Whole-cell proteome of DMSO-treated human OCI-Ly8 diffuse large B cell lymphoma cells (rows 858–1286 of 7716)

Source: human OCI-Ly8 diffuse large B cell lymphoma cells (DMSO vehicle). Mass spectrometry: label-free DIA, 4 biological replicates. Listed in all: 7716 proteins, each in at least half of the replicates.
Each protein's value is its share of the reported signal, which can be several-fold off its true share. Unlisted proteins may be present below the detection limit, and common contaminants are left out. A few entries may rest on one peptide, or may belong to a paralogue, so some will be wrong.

Rank,Gene,Share (%)
858,GOT1,0.017
859,IDH3B,0.017
860,GRPEL1,0.017
861,OXCT1,0.017
862,NAE1,0.017
863,FXR1,0.017
864,ACP1,0.017
865,SEC62,0.017
866,ATP2A2,0.017
867,EPB41,0.017
868,IQGAP1,0.017
869,GGCT,0.017
870,SRP9,0.017
871,UVRAG,0.017
872,SPTBN1,0.016
873,FARSA,0.016
874,TBRG4,0.016
875,SNRPD2,0.016
876,VAPA,0.016
877,ACO1,0.016
878,PFKM,0.016
879,VCL,0.016
880,STRBP,0.016
881,NAA15,0.016
882,TXNDC5,0.016
883,ATRX,0.016
884,STT3A,0.016
885,CHMP4B,0.016
886,TCOF1,0.016
887,FKBP5,0.016
888,HPRT1,0.016
889,C8orf33,0.016
890,DNAJA2,0.016
891,PSPH,0.016
892,HLA-DPB1,0.016
893,SDHA,0.016
894,DDX46,0.016
895,NSFL1C,0.016
896,SRRM2,0.016
897,PSMD12,0.016
898,CBFB,0.016
899,CBR1,0.016
900,SPN,0.016
901,RECQL,0.016
902,NUP98,0.016
903,POLR2E,0.016
904,BYSL,0.016
905,RPIA,0.016
906,HLA-DRB1,0.016
907,EIF4A2,0.016
908,MKI67,0.016
909,GRK2,0.016
910,PFAS,0.016
911,ATP5MK,0.016
912,TOMM70,0.016
913,HYPK,0.015
914,ELOC,0.015
915,PICALM,0.015
916,UBE2V2,0.015
917,SNX12,0.015
918,MAP4,0.015
919,TPD52,0.015
920,TOMM40,0.015
921,AP1G1,0.015
922,ALDH9A1,0.015
923,RPF1,0.015
924,DDX24,0.015
925,RNASEH2C,0.015
926,YTHDC1,0.015
927,TTLL12,0.015
928,VRK1,0.015
929,BANF1,0.015
930,REXO2,0.015
931,SORD,0.015
932,GCLC,0.015
933,SRP54,0.015
934,USP7,0.015
935,STOML2,0.015
936,PPP1CB,0.015
937,LAP3,0.015
938,COPS3,0.015
939,CLUH,0.015
940,SLC43A2,0.015
941,EIF5,0.015
942,UQCRB,0.015
943,GRHPR,0.015
944,CD79B,0.015
945,UPF1,0.015
946,ATP5MF,0.015
947,ABCF2,0.015
948,STRN3,0.015
949,APRT,0.015
950,MAX,0.015
951,NAA10,0.015
952,EIF3K,0.015
953,PDXK,0.014
954,TMED10,0.014
955,SLC1A5,0.014
956,CYFIP2,0.014
957,GCN1,0.014
958,SEC22B,0.014
959,UCHL5,0.014
960,UBE2M,0.014
961,UHRF1,0.014
962,INPP5D,0.014
963,NCBP1,0.014
964,CUL1,0.014
965,SMARCA4,0.014
966,CHAMP1,0.014
967,RALA,0.014
968,PPIL1,0.014
969,ACTL6A,0.014
970,IDH3A,0.014
971,SRPRA,0.014
972,MOB3A,0.014
973,ETF1,0.014
974,PSMD4,0.014
975,ACOT7,0.014
976,NSG1,0.014
977,STX12,0.014
978,CDK1,0.014
979,STK4,0.014
980,EIF4G2,0.014
981,KIF5B,0.014
982,SCO1,0.014
983,IFI16,0.014
984,PITPNB,0.014
985,PUF60,0.014
986,UFM1,0.014
987,EIF3J,0.014
988,LMNA,0.014
989,LARS1,0.014
990,DCK,0.014
991,SKIC3,0.014
992,PRRC2C,0.014
993,YTHDF2,0.014
994,CYC1,0.014
995,ATXN2L,0.014
996,DECR1,0.014
997,RCOR3,0.014
998,PYM1,0.014
999,VPS29,0.014
1000,MOB1B,0.014
1001,NUP188,0.014
1002,FDFT1,0.013
1003,CKAP5,0.013
1004,SLC2A5,0.013
1005,TOMM34,0.013
1006,SNRPF,0.013
1007,CDV3,0.013
1008,YKT6,0.013
1009,NMT1,0.013
1010,PMPCB,0.013
1011,GSTK1,0.013
1012,STUB1,0.013
1013,RFC2,0.013
1014,MAGOH/MAGOHB,0.013
1015,RNPS1,0.013
1016,MSH6,0.013
1017,PSMD8,0.013
1018,ADSS2,0.013
1019,SYK,0.013
1020,TBCB,0.013
1021,TRMT112,0.013
1022,ELF1,0.013
1023,RRS1,0.013
1024,FAM162A,0.013
1025,ADRM1,0.013
1026,RBM39,0.013
1027,ELMO1,0.013
1028,CSNK2B,0.013
1029,HMGCS1,0.013
1030,BCAT1,0.013
1031,TFAM,0.013
1032,CPSF7,0.013
1033,MAP1LC3B2/MAP1LC3B,0.013
1034,PSMG1,0.013
1035,SAFB,0.013
1036,UTP18,0.013
1037,NNT,0.013
1038,POLE3,0.013
1039,PROSER2,0.013
1040,SF3B4,0.013
1041,PRKACA,0.013
1042,DNAJC19,0.013
1043,PPAT,0.013
1044,LSM4,0.013
1045,SNX2,0.013
1046,SRP68,0.013
1047,DKC1,0.013
1048,PIK3AP1,0.013
1049,RPL36AL,0.013
1050,NEK9,0.013
1051,UBTF,0.013
1052,DTYMK,0.013
1053,SAMM50,0.013
1054,RIPOR2,0.013
1055,PPP1R14B,0.013
1056,DNAJC7,0.013
1057,SUCLA2,0.013
1058,NSUN2,0.013
1059,ARL3,0.013
1060,TPD52L2,0.013
1061,RCC2,0.013
1062,MTA2,0.013
1063,MRPL9,0.013
1064,DNPH1,0.012
1065,TMX2,0.012
1066,GLOD4,0.012
1067,LMAN1,0.012
1068,PPID,0.012
1069,CLSPN,0.012
1070,XRN2,0.012
1071,BAG5,0.012
1072,RB1,0.012
1073,SUCLG2,0.012
1074,TRMT10C,0.012
1075,SRP19,0.012
1076,PDCD10,0.012
1077,ZC3HAV1,0.012
1078,MCCC2,0.012
1079,GTPBP4,0.012
1080,TMEM33,0.012
1081,NUP58,0.012
1082,HDAC1,0.012
1083,SLC43A3,0.012
1084,CCDC47,0.012
1085,GAR1,0.012
1086,NUP54,0.012
1087,BRIX1,0.012
1088,DENR,0.012
1089,SON,0.012
1090,ECHS1,0.012
1091,GALK1,0.012
1092,ARHGAP1,0.012
1093,GYG1,0.012
1094,CAPN1,0.012
1095,RPL7L1,0.012
1096,ACO2,0.012
1097,ADD2,0.012
1098,CSNK2A2,0.012
1099,PRPF6,0.012
1100,RPP30,0.012
1101,DGKA,0.012
1102,FKBP11,0.012
1103,SH3BGRL,0.012
1104,RNASEH2A,0.012
1105,MAP2K1,0.012
1106,DDX39B,0.012
1107,OSTF1,0.012
1108,AHCYL1,0.012
1109,DCTN1,0.012
1110,IGF2R,0.012
1111,IPO9,0.012
1112,IKZF1,0.012
1113,HAT1,0.012
1114,SMC3,0.012
1115,TUBG1,0.012
1116,NCF4,0.012
1117,STX7,0.012
1118,ARL6IP1,0.012
1119,REEP5,0.012
1120,PSMD14,0.012
1121,ATP5MJ,0.012
1122,SMS,0.012
1123,LPXN,0.012
1124,CTNNBL1,0.012
1125,CARS2,0.012
1126,CARS1,0.012
1127,POLR2H,0.012
1128,STK10,0.012
1129,LRRC47,0.012
1130,UBXN1,0.012
1131,NCKAP1L,0.012
1132,PNPT1,0.012
1133,SART3,0.012
1134,SEC23B,0.012
1135,RRP1,0.012
1136,PRPF3,0.012
1137,TOP2A,0.012
1138,PRMT5,0.012
1139,TSPAN3,0.012
1140,SPCS3,0.012
1141,HCFC1,0.012
1142,SMC2,0.012
1143,LYAR,0.011
1144,METAP1,0.011
1145,GATD3,0.011
1146,NIT2,0.011
1147,HTATIP2,0.011
1148,TIPRL,0.011
1149,RBM3,0.011
1150,DHCR24,0.011
1151,FADS2,0.011
1152,CHMP1A,0.011
1153,LAPTM5,0.011
1154,IDI1,0.011
1155,RSU1,0.011
1156,VAMP5,0.011
1157,CDC40,0.011
1158,IPO4,0.011
1159,CLDND1,0.011
1160,ANKRD17,0.011
1161,WDR12,0.011
1162,YY1,0.011
1163,ANP32E,0.011
1164,WBP11,0.011
1165,NAMPT,0.011
1166,RRP1B,0.011
1167,COPA,0.011
1168,IKZF3,0.011
1169,UBE2S,0.011
1170,RBM25,0.011
1171,HNRNPH2,0.011
1172,PSMD9,0.011
1173,SLC25A13,0.011
1174,PFKL,0.011
1175,SOD2,0.011
1176,PPP1CC,0.011
1177,CMPK1,0.011
1178,UBE2H,0.011
1179,TIAL1,0.011
1180,NOL11,0.011
1181,SPTLC1,0.011
1182,MBNL1,0.011
1183,C1QBP,0.011
1184,NME2P1,0.011
1185,RIC8A,0.011
1186,NDUFAF2,0.011
1187,AIP,0.011
1188,HMGN5,0.011
1189,MRPS28,0.011
1190,RO60,0.011
1191,EIF2A,0.011
1192,BLOC1S5,0.011
1193,CCAR2,0.011
1194,NUP62,0.011
1195,BRI3BP,0.011
1196,LYRM7,0.011
1197,MAPK1,0.011
1198,PAFAH1B1,0.011
1199,DNAJB11,0.011
1200,OXSR1,0.011
1201,BCCIP,0.011
1202,DBNL,0.011
1203,PSMG2,0.011
1204,CYB5R3,0.011
1205,LMAN2,0.011
1206,ATAD3A,0.011
1207,RAB6A,0.011
1208,DRG1,0.011
1209,THUMPD1,0.011
1210,GOLPH3,0.011
1211,JAGN1,0.011
1212,PDF,0.011
1213,PRPF4,0.011
1214,SLC25A4,0.011
1215,TPP2,0.011
1216,PPP4R3A,0.011
1217,ADK,0.011
1218,TFG,0.011
1219,NUDT5,0.011
1220,JPT2,0.011
1221,PLCG2,0.011
1222,POLA2,0.011
1223,CERS6,0.011
1224,NDUFA4,0.011
1225,UQCC1,0.011
1226,PAFAH1B2,0.011
1227,SCAF4,0.011
1228,COX5B,0.011
1229,CAT,0.011
1230,RAB8A,0.01
1231,NIP7,0.01
1232,NEDD8,0.01
1233,USO1,0.01
1234,KIF11,0.01
1235,CSRP1,0.01
1236,MRE11,0.01
1237,DDX27,0.01
1238,PAFAH1B3,0.01
1239,GFPT1,0.01
1240,SLC7A1,0.01
1241,SMC1A,0.01
1242,EML4,0.01
1243,RANBP2,0.01
1244,ATL3,0.01
1245,KIAA2013,0.01
1246,TMEM205,0.01
1247,MAPRE2,0.01
1248,NELFA,0.01
1249,TXNDC9,0.01
1250,UBE2V1,0.01
1251,GORASP2,0.01
1252,LIG1,0.01
1253,PIN1,0.01
1254,HSPA14,0.01
1255,NUP107,0.01
1256,NUCKS1,0.01
1257,POLD3,0.01
1258,NCOA5,0.01
1259,QDPR,0.01
1260,CHCHD2,0.01
1261,TMED2,0.01
1262,PALM2AKAP2,0.01
1263,ADSL,0.01
1264,NDUFB11,0.01
1265,CHD1L,0.01
1266,CD47,0.01
1267,SEPTIN11,0.01
1268,BUD31,0.01
1269,LBR,0.01
1270,THYN1,0.01
1271,ATP6V1A,0.01
1272,NCAPG,0.01
1273,USP16,0.01
1274,PRKAR1A,0.01
1275,CCDC124,0.01
1276,RNH1,0.01
1277,HELLS,0.01
1278,FAH,0.0099
1279,UBA2,0.0099
1280,SGTA,0.0099
1281,PDHB,0.0099
1282,KGD4,0.0099
1283,PABPN1,0.0099
1284,EIF2B1,0.0099
1285,TMED9,0.0099
1286,MRPS26,0.0098